== 10-Hydroxy-2-decenoic acid ==

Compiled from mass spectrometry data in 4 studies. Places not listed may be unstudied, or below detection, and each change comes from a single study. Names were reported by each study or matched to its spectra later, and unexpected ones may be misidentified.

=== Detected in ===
feces (Homo sapiens); 2 studies
blood serum (Homo sapiens); 1 study
urine (Rattus norvegicus); 1 study